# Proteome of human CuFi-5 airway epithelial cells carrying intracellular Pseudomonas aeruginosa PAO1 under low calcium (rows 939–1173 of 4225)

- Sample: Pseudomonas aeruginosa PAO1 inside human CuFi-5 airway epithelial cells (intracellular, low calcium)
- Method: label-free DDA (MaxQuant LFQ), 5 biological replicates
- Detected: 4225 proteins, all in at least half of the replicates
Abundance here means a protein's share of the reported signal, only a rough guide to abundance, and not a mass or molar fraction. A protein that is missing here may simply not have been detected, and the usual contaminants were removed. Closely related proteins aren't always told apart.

rank	gene	description	matched_species	share (%)	detected_in
939	ggt	Glutathione hydrolase proenzyme	Pseudomonas aeruginosa	0.016	5/5
940	PA4667	TPR repeat-containing protein PA4667	Pseudomonas aeruginosa	0.016	5/5
941	murC	UDP-N-acetylmuramate--L-alanine ligase	Pseudomonas aeruginosa	0.016	5/5
942	PA3302	MaoC-like domain-containing protein	Pseudomonas aeruginosa	0.016	5/5
943	lon	Lon protease	Pseudomonas aeruginosa	0.016	5/5
944	OAS2	2'-5'-oligoadenylate synthase 2	Homo sapiens	0.016	5/5
945	PA4842	DUF2333 family protein	Pseudomonas aeruginosa	0.016	5/5
946	ACO2	Aconitate hydratase, mitochondrial	Homo sapiens	0.016	5/5
947	tssB1	Type VI secretion system sheath protein TssB1	Pseudomonas aeruginosa	0.016	5/5
948	fleQ	Transcriptional regulator FleQ	Pseudomonas aeruginosa	0.016	5/5
949	H1-0	Histone H1.0	Homo sapiens	0.016	5/5
950	NOP56	Nucleolar protein 56	Homo sapiens	0.016	5/5
951	nfuA	Fe/S biogenesis protein NfuA	Pseudomonas aeruginosa	0.016	5/5
952	UQCRB	Cytochrome b-c1 complex subunit 7	Homo sapiens	0.016	5/5
953	PA2973	Probable peptidase	Pseudomonas aeruginosa	0.016	5/5
954	DLST	Dihydrolipoyllysine-residue succinyltransferase component of 2-oxoglutarate dehydrogenase complex, mitochondrial	Homo sapiens	0.016	5/5
955	deaD	ATP-dependent RNA helicase DeaD	Pseudomonas aeruginosa	0.016	5/5
956	hupA	DNA-binding protein HU-alpha	Pseudomonas aeruginosa	0.016	5/5
957	SRSF1	Serine/arginine-rich splicing factor 1	Homo sapiens	0.016	5/5
958	SURF4	Surfeit locus protein 4	Homo sapiens	0.016	5/5
959	EPG5	Ectopic P granules protein 5 homolog	Homo sapiens	0.016	3/5
960	EIF6	Eukaryotic translation initiation factor 6	Homo sapiens	0.016	5/5
961	PA2735	site-specific DNA-methyltransferase (adenine-specific)	Pseudomonas aeruginosa	0.016	5/5
962	SLC2A1	Solute carrier family 2, facilitated glucose transporter member 1	Homo sapiens	0.016	5/5
963	nuoF	NADH-quinone oxidoreductase subunit F	Pseudomonas aeruginosa	0.016	5/5
964	RAB14	Ras-related protein Rab-14	Homo sapiens	0.016	5/5
965	ispB	Octaprenyl diphosphate synthase	Pseudomonas aeruginosa	0.016	5/5
966	argJ	Arginine biosynthesis bifunctional protein ArgJ	Pseudomonas aeruginosa	0.016	5/5
967	TUBA4A	Tubulin alpha-4A chain	Homo sapiens	0.016	5/5
968	PA4022	Probable aldehyde dehydrogenase	Pseudomonas aeruginosa	0.016	5/5
969	ERGIC1	Endoplasmic reticulum-Golgi intermediate compartment protein 1	Homo sapiens	0.016	5/5
970	PA3836	ABC transporter substrate-binding protein	Pseudomonas aeruginosa	0.016	5/5
971	CBX3	Chromobox protein homolog 3	Homo sapiens	0.016	5/5
972	dnaA	Chromosomal replication initiator protein DnaA	Pseudomonas aeruginosa	0.016	5/5
973	imm2	Pyocin-S2 immunity protein	Pseudomonas aeruginosa	0.016	5/5
974	HMGB2	High mobility group protein B2	Homo sapiens	0.016	5/5
975	TECR	Very-long-chain enoyl-CoA reductase	Homo sapiens	0.016	5/5
976	EGFR	Epidermal growth factor receptor	Homo sapiens	0.016	5/5
977	TRA2B	Transformer-2 protein homolog beta	Homo sapiens	0.016	5/5
978	topA	DNA topoisomerase 1	Pseudomonas aeruginosa	0.016	5/5
979	MYO1B	Unconventional myosin-Ib	Homo sapiens	0.016	5/5
980	MYOF	Myoferlin	Homo sapiens	0.016	5/5
981	DYNLL2	Dynein light chain 2, cytoplasmic	Homo sapiens	0.015	5/5
982	PA4495	DUF541 domain-containing protein	Pseudomonas aeruginosa	0.015	5/5
983	ALDH18A1	Delta-1-pyrroline-5-carboxylate synthase	Homo sapiens	0.015	5/5
984	spuC	Putrescine--pyruvate aminotransferase	Pseudomonas aeruginosa	0.015	5/5
985	RCN1	Reticulocalbin-1	Homo sapiens	0.015	5/5
986	SNRPF	Small nuclear ribonucleoprotein F	Homo sapiens	0.015	5/5
987	PA2634	Isocitrate lyase	Pseudomonas aeruginosa	0.015	5/5
988	PABPC1	Polyadenylate-binding protein 1	Homo sapiens	0.015	5/5
989	MYH10	Myosin-10	Homo sapiens	0.015	5/5
990	opdT	Tyrosine porin OpdT	Pseudomonas aeruginosa	0.015	5/5
991	ppnP	Pyrimidine/purine nucleoside phosphorylase	Pseudomonas aeruginosa	0.015	5/5
992	DSP	Desmoplakin	Homo sapiens	0.015	5/5
993	UBA1	Ubiquitin-like modifier-activating enzyme 1	Homo sapiens	0.015	5/5
994	speD	S-adenosylmethionine decarboxylase proenzyme	Pseudomonas aeruginosa	0.015	5/5
995	S100A11	Protein S100-A11	Homo sapiens	0.015	5/5
996	eda	2-dehydro-3-deoxy-phosphogluconate aldolase	Pseudomonas aeruginosa	0.015	5/5
997	SLC25A1	Tricarboxylate transport protein, mitochondrial	Homo sapiens	0.015	5/5
998	crc	Catabolite repression control protein	Pseudomonas aeruginosa	0.015	5/5
999	MYDGF	Myeloid-derived growth factor	Homo sapiens	0.015	5/5
1000	nuoB	NADH-quinone oxidoreductase subunit B	Pseudomonas aeruginosa	0.015	5/5
1001	ATP5ME	ATP synthase F(0) complex subunit e, mitochondrial	Homo sapiens	0.015	4/5
1002	PA5134	Probable carboxyl-terminal protease	Pseudomonas aeruginosa	0.015	5/5
1003	TMEM43	Transmembrane protein 43	Homo sapiens	0.015	5/5
1004	PA4772	D-lactate dehydrogenase (cytochrome)	Pseudomonas aeruginosa	0.015	5/5
1005	PSMD2	26S proteasome non-ATPase regulatory subunit 2	Homo sapiens	0.015	5/5
1006	SDHB	Succinate dehydrogenase [ubiquinone] iron-sulfur subunit, mitochondrial	Homo sapiens	0.015	5/5
1007	coaD	Phosphopantetheine adenylyltransferase	Pseudomonas aeruginosa	0.015	5/5
1008	HTRA1	Serine protease HTRA1	Homo sapiens	0.015	5/5
1009	PA5312	Probable aldehyde dehydrogenase	Pseudomonas aeruginosa	0.015	5/5
1010	PA3481	Iron-sulfur cluster carrier protein	Pseudomonas aeruginosa	0.015	5/5
1011	nosZ	Nitrous-oxide reductase	Pseudomonas aeruginosa	0.015	5/5
1012	SAR1A	Small COPII coat GTPase SAR1A	Homo sapiens	0.015	5/5
1013	MANF	Mesencephalic astrocyte-derived neurotrophic factor	Homo sapiens	0.015	5/5
1014	CRTAP	Cartilage-associated protein	Homo sapiens	0.015	5/5
1015	MSMO1	Methylsterol monooxygenase 1	Homo sapiens	0.015	5/5
1016	FBLL1	RNA 2'-O-methyltransferase FBLL1	Homo sapiens	0.015	5/5
1017	pyrR	Bifunctional protein PyrR	Pseudomonas aeruginosa	0.015	5/5
1018	NSDHL	Sterol-4-alpha-carboxylate 3-dehydrogenase, decarboxylating	Homo sapiens	0.015	5/5
1019	rapA	RNA polymerase-associated protein RapA	Pseudomonas aeruginosa	0.015	5/5
1020	pvdD	Pyoverdine synthetase D	Pseudomonas aeruginosa	0.015	5/5
1021	sstT	Serine/threonine transporter SstT	Pseudomonas aeruginosa	0.015	5/5
1022	rluB	Ribosomal large subunit pseudouridine synthase B	Pseudomonas aeruginosa	0.015	5/5
1023	PA4426	BON domain-containing protein	Pseudomonas aeruginosa	0.015	5/5
1024	CNPY2	Protein canopy homolog 2	Homo sapiens	0.015	5/5
1025	roxR	RoxR	Pseudomonas aeruginosa	0.015	5/5
1026	aguA	Agmatine deiminase	Pseudomonas aeruginosa	0.015	5/5
1027	rnk	Nucleoside diphosphate kinase regulator	Pseudomonas aeruginosa	0.015	5/5
1028	ITGA2	Integrin alpha-2	Homo sapiens	0.015	5/5
1029	PA2402	Probable non-ribosomal peptide synthetase	Pseudomonas aeruginosa	0.015	5/5
1030	purK	N5-carboxyaminoimidazole ribonucleotide synthase	Pseudomonas aeruginosa	0.015	5/5
1031	lepB	Signal peptidase I	Pseudomonas aeruginosa	0.015	5/5
1032	PA1340	Glutamate/aspartate import permease protein GltK	Pseudomonas aeruginosa	0.015	4/5
1033	hldE	Bifunctional protein HldE	Pseudomonas aeruginosa	0.015	5/5
1034	kdsD	Arabinose 5-phosphate isomerase KdsD	Pseudomonas aeruginosa	0.014	5/5
1035	LIMA1	LIM domain and actin-binding protein 1	Homo sapiens	0.014	5/5
1036	ETFA	Electron transfer flavoprotein subunit alpha, mitochondrial	Homo sapiens	0.014	5/5
1037	PA5146	AsmA domain-containing protein	Pseudomonas aeruginosa	0.014	5/5
1038	PA5436	Biotin carboxylase	Pseudomonas aeruginosa	0.014	5/5
1039	SLC16A1	Monocarboxylate transporter 1	Homo sapiens	0.014	5/5
1040	SRSF2	Serine/arginine-rich splicing factor 2	Homo sapiens	0.014	5/5
1041	HP1BP3	Heterochromatin protein 1-binding protein 3	Homo sapiens	0.014	5/5
1042	COL17A1	Collagen alpha-1(XVII) chain	Homo sapiens	0.014	5/5
1043	PLOD1	Procollagen-lysine,2-oxoglutarate 5-dioxygenase 1	Homo sapiens	0.014	5/5
1044	PA3349	Probable chemotaxis protein	Pseudomonas aeruginosa	0.014	5/5
1045	PA5258	Heme biosynthesis operon protein HemX	Pseudomonas aeruginosa	0.014	5/5
1046	IDH2	Isocitrate dehydrogenase [NADP], mitochondrial	Homo sapiens	0.014	5/5
1047	xpt	Xanthine phosphoribosyltransferase	Pseudomonas aeruginosa	0.014	5/5
1048	SDCBP	Syntenin-1	Homo sapiens	0.014	5/5
1049	oprB	Porin B	Pseudomonas aeruginosa	0.014	5/5
1050	rimP	Ribosome maturation factor RimP	Pseudomonas aeruginosa	0.014	5/5
1051	pvdF	phosphoribosylglycinamide formyltransferase 1	Pseudomonas aeruginosa	0.014	5/5
1052	folE2	GTP cyclohydrolase 1 2	Pseudomonas aeruginosa	0.014	5/5
1053	TOMM40	Mitochondrial import receptor subunit TOM40 homolog	Homo sapiens	0.014	5/5
1054	ftnA	Bacterial ferritin	Pseudomonas aeruginosa	0.014	5/5
1055	PARK7	Parkinson disease protein 7	Homo sapiens	0.014	5/5
1056	PES1	Pescadillo homolog	Homo sapiens	0.014	5/5
1057	TSPO	Translocator protein	Homo sapiens	0.014	4/5
1058	RALA	Ras-related protein Ral-A	Homo sapiens	0.014	5/5
1059	SEC13	Protein SEC13 homolog	Homo sapiens	0.014	5/5
1060	TCOF1	Treacle protein	Homo sapiens	0.014	5/5
1061	PA5139	Solute-binding protein family 3/N-terminal domain-containing protein	Pseudomonas aeruginosa	0.014	5/5
1062	ACTN4	Alpha-actinin-4	Homo sapiens	0.014	5/5
1063	SLC25A24	Mitochondrial adenyl nucleotide antiporter SLC25A24	Homo sapiens	0.014	5/5
1064	FKBP10	Peptidyl-prolyl cis-trans isomerase FKBP10	Homo sapiens	0.014	5/5
1065	PA0961	Probable cold-shock protein	Pseudomonas aeruginosa	0.014	5/5
1066	PA4576	endopeptidase La	Pseudomonas aeruginosa	0.014	5/5
1067	fdxA	Ferredoxin 1	Pseudomonas aeruginosa	0.014	5/5
1068	TM9SF2	Transmembrane 9 superfamily member 2	Homo sapiens	0.014	5/5
1069	ETHE1	Persulfide dioxygenase ETHE1, mitochondrial	Homo sapiens	0.014	5/5
1070	TMCO1	Calcium load-activated calcium channel	Homo sapiens	0.014	5/5
1071	PPP1CA	Serine/threonine-protein phosphatase PP1-alpha catalytic subunit	Homo sapiens	0.014	5/5
1072	PA3979	DUF1820 family protein	Pseudomonas aeruginosa	0.014	5/5
1073	HMOX2	Heme oxygenase 2	Homo sapiens	0.014	5/5
1074	CAPZA1	F-actin-capping protein subunit alpha-1	Homo sapiens	0.014	5/5
1075	SUCLG1	Succinate--CoA ligase [ADP/GDP-forming] subunit alpha, mitochondrial	Homo sapiens	0.014	5/5
1076	pepN	Aminopeptidase N	Pseudomonas aeruginosa	0.014	5/5
1077	PA3313	Solute-binding protein family 3/N-terminal domain-containing protein	Pseudomonas aeruginosa	0.014	5/5
1078	SYPL1	Synaptophysin like 1	Homo sapiens	0.014	5/5
1079	PA2323	Probable glyceraldehyde-3-phosphate dehydrogenase	Pseudomonas aeruginosa	0.014	5/5
1080	pyrB	Aspartate carbamoyltransferase catalytic subunit	Pseudomonas aeruginosa	0.014	5/5
1081	obg	GTPase Obg	Pseudomonas aeruginosa	0.014	5/5
1082	OXCT1	Succinyl-CoA:3-ketoacid coenzyme A transferase 1, mitochondrial	Homo sapiens	0.014	5/5
1083	CTSZ	Cathepsin Z	Homo sapiens	0.014	5/5
1084	pntAA	NAD(P) transhydrogenase subunit alpha part 1	Pseudomonas aeruginosa	0.014	5/5
1085	DNAJB11	DnaJ homolog subfamily B member 11	Homo sapiens	0.014	5/5
1086	IPO4	Importin-4	Homo sapiens	0.014	5/5
1087	rmlA	Glucose-1-phosphate thymidylyltransferase	Pseudomonas aeruginosa	0.014	5/5
1088	PA0938	Chain-length determining protein	Pseudomonas aeruginosa	0.014	5/5
1089	FKBP2	Peptidyl-prolyl cis-trans isomerase FKBP2	Homo sapiens	0.014	5/5
1090	PA0359	Multidrug transporter	Pseudomonas aeruginosa	0.014	5/5
1091	NOP58	Nucleolar protein 58	Homo sapiens	0.014	5/5
1092	PFKP	ATP-dependent 6-phosphofructokinase, platelet type	Homo sapiens	0.014	5/5
1093	PA4960	Phosphoserine phosphatase	Pseudomonas aeruginosa	0.014	5/5
1094	PA0400	Probable cystathionine gamma-lyase	Pseudomonas aeruginosa	0.014	5/5
1095	davD	Glutarate-semialdehyde dehydrogenase	Pseudomonas aeruginosa	0.014	5/5
1096	NDUFA4	Cytochrome c oxidase subunit NDUFA4	Homo sapiens	0.014	5/5
1097	PA0047	Lipoprotein	Pseudomonas aeruginosa	0.014	5/5
1098	SCP2	Sterol carrier protein 2	Homo sapiens	0.014	5/5
1099	ATP6V1B2	V-type proton ATPase subunit B, brain isoform	Homo sapiens	0.014	5/5
1100	ELAVL1	ELAV-like protein 1	Homo sapiens	0.014	5/5
1101	hisB	Imidazoleglycerol-phosphate dehydratase	Pseudomonas aeruginosa	0.014	5/5
1102	ARL8B	ADP-ribosylation factor-like protein 8B	Homo sapiens	0.013	5/5
1103	PML	Protein PML	Homo sapiens	0.013	5/5
1104	HNRNPUL2	Heterogeneous nuclear ribonucleoprotein U-like protein 2	Homo sapiens	0.013	5/5
1105	SYNCRIP	Heterogeneous nuclear ribonucleoprotein Q	Homo sapiens	0.013	5/5
1106	SLC38A2	Sodium-coupled neutral amino acid symporter 2	Homo sapiens	0.013	5/5
1107	BRIX1	Ribosome biogenesis protein BRX1 homolog	Homo sapiens	0.013	5/5
1108	ftsH	ATP-dependent zinc metalloprotease FtsH	Pseudomonas aeruginosa	0.013	5/5
1109	SPCS3	Signal peptidase complex subunit 3	Homo sapiens	0.013	5/5
1110	SF3B3	Splicing factor 3B subunit 3	Homo sapiens	0.013	5/5
1111	pssA	CDP-diacylglycerol--serine O-phosphatidyltransferase	Pseudomonas aeruginosa	0.013	5/5
1112	ubiE	Ubiquinone/menaquinone biosynthesis C-methyltransferase UbiE	Pseudomonas aeruginosa	0.013	5/5
1113	moaB2	Molybdenum cofactor biosynthesis protein B	Pseudomonas aeruginosa	0.013	5/5
1114	NUCB1	Nucleobindin-1	Homo sapiens	0.013	5/5
1115	pilF	Type IV pilus assembly protein PilF	Pseudomonas aeruginosa	0.013	5/5
1116	HNRNPH3	Heterogeneous nuclear ribonucleoprotein H3	Homo sapiens	0.013	5/5
1117	GSTM3	Glutathione S-transferase Mu 3	Homo sapiens	0.013	5/5
1118	ATP1B1	Sodium/potassium-transporting ATPase subunit beta-1	Homo sapiens	0.013	5/5
1119	truB	tRNA pseudouridine synthase B	Pseudomonas aeruginosa	0.013	5/5
1120	CCAR2	Cell cycle and apoptosis regulator protein 2	Homo sapiens	0.013	5/5
1121	FASN	Fatty acid synthase	Homo sapiens	0.013	5/5
1122	ppk	Polyphosphate kinase	Pseudomonas aeruginosa	0.013	5/5
1123	PA2044	Cysteine protease	Pseudomonas aeruginosa	0.013	5/5
1124	nuoE	NADH-quinone oxidoreductase subunit E	Pseudomonas aeruginosa	0.013	5/5
1125	DAD1	Dolichyl-diphosphooligosaccharide--protein glycosyltransferase subunit DAD1	Homo sapiens	0.013	5/5
1126	PA4372	Imelysin-like domain-containing protein	Pseudomonas aeruginosa	0.013	5/5
1127	gcvT	Aminomethyltransferase	Pseudomonas aeruginosa	0.013	5/5
1128	CYC1	Cytochrome c1, heme protein, mitochondrial	Homo sapiens	0.013	5/5
1129	EEF1D	Elongation factor 1-delta	Homo sapiens	0.013	5/5
1130	spdH	Spermidine dehydrogenase, SpdH	Pseudomonas aeruginosa	0.013	5/5
1131	H1-10	Histone H1.10	Homo sapiens	0.013	5/5
1132	pdxJ	Pyridoxine 5'-phosphate synthase	Pseudomonas aeruginosa	0.013	5/5
1133	cysS	Cysteine--tRNA ligase	Pseudomonas aeruginosa	0.013	5/5
1134	PA3674	Lipoprotein	Pseudomonas aeruginosa	0.013	5/5
1135	spuI	Probable glutamine synthetase	Pseudomonas aeruginosa	0.013	5/5
1136	PPP2R1A	Serine/threonine-protein phosphatase 2A 65 kDa regulatory subunit A alpha isoform	Homo sapiens	0.013	5/5
1137	PA0758	HDOD domain-containing protein	Pseudomonas aeruginosa	0.013	5/5
1138	MYL1/MYL3	Myosin light chain 1/3, skeletal muscle isoform	Homo sapiens	0.013	4/5
1139	PA4400	8-oxo-dGTP diphosphatase	Pseudomonas aeruginosa	0.013	5/5
1140	cheB1	Protein-glutamate methylesterase/protein-glutamine glutaminase 1	Pseudomonas aeruginosa	0.013	5/5
1141	HLA-B	HLA class I histocompatibility antigen, B alpha chain	Homo sapiens	0.013	5/5
1142	NDRG1	Protein NDRG1	Homo sapiens	0.013	5/5
1143	RPS12	Small ribosomal subunit protein eS12	Homo sapiens	0.013	5/5
1144	gmhA	Phosphoheptose isomerase	Pseudomonas aeruginosa	0.013	5/5
1145	PA3040	DUF883 domain-containing protein	Pseudomonas aeruginosa	0.013	5/5
1146	PA3046	DUF469 domain-containing protein	Pseudomonas aeruginosa	0.013	5/5
1147	piuA	Probable TonB-dependent siderophore receptor PiuA	Pseudomonas aeruginosa	0.013	5/5
1148	smpB	SsrA-binding protein	Pseudomonas aeruginosa	0.013	5/5
1149	CTNNA1	Catenin alpha-1	Homo sapiens	0.013	5/5
1150	pheA	Bifunctional chorismate mutase/prephenate dehydratase	Pseudomonas aeruginosa	0.013	5/5
1151	ltaE	Low specificity L-threonine aldolase	Pseudomonas aeruginosa	0.013	5/5
1152	PA4735	DUF748 domain-containing protein	Pseudomonas aeruginosa	0.013	5/5
1153	DSTN	Destrin	Homo sapiens	0.013	5/5
1154	cpoB	Cell division coordinator CpoB	Pseudomonas aeruginosa	0.013	5/5
1155	trmJ	tRNA (cytidine/uridine-2'-O-)-methyltransferase TrmJ	Pseudomonas aeruginosa	0.013	5/5
1156	BCLAF1	Bcl-2-associated transcription factor 1	Homo sapiens	0.013	5/5
1157	adhA	alcohol dehydrogenase	Pseudomonas aeruginosa	0.013	5/5
1158	SRSF9	Serine/arginine-rich splicing factor 9	Homo sapiens	0.013	5/5
1159	PA4699	Uncharacterized protein	Pseudomonas aeruginosa	0.013	5/5
1160	ITGA6	Integrin alpha-6	Homo sapiens	0.013	5/5
1161	MIF	Macrophage migration inhibitory factor	Homo sapiens	0.013	3/5
1162	PA1791	Band 7 domain-containing protein	Pseudomonas aeruginosa	0.013	5/5
1163	RPS29	Small ribosomal subunit protein uS14	Homo sapiens	0.013	5/5
1164	ispG	4-hydroxy-3-methylbut-2-en-1-yl diphosphate synthase (flavodoxin)	Pseudomonas aeruginosa	0.013	5/5
1165	FAF2	FAS-associated factor 2	Homo sapiens	0.013	5/5
1166	RBM14	RNA-binding protein 14	Homo sapiens	0.013	5/5
1167	SLIRP	SRA stem-loop-interacting RNA-binding protein, mitochondrial	Homo sapiens	0.013	5/5
1168	pgl	6-phosphogluconolactonase	Pseudomonas aeruginosa	0.013	5/5
1169	PA4644	Cupin fold metalloprotein WbuC cupin domain-containing protein	Pseudomonas aeruginosa	0.013	5/5
1170	NUDT21	Cleavage and polyadenylation specificity factor subunit 5	Homo sapiens	0.013	5/5
1171	prlC	oligopeptidase A	Pseudomonas aeruginosa	0.013	5/5
1172	RPS15	Small ribosomal subunit protein uS19	Homo sapiens	0.013	5/5
1173	cbpD	Chitin-binding protein CbpD	Pseudomonas aeruginosa	0.013	5/5